NVIE_019250 – Multicopper oxidase type 3 in Nitrososphaera viennensis

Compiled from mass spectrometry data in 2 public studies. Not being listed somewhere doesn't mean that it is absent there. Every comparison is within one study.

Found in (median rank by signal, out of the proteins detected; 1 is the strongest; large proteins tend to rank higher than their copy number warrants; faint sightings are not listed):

  cultured cells; no. 270 of 1100 (2 studies, 33 to 510)

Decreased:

  0.1 mM vs 2 mM inorganic carbon, with catalase, in Nitrososphaera viennensis strain EN76 cultures: quantified only in 2 mM C catalase (n=9)
  0 mM vs 0.25 mM inorganic carbon, with pyruvate, in Nitrososphaera viennensis strain EN76 cultures: quantified only in 0.25 mM C pyruvate (n=5)
  0.1 mM vs 0.25 mM inorganic carbon, with pyruvate, in Nitrososphaera viennensis strain EN76 cultures: quantified only in 0.25 mM C pyruvate (n=5)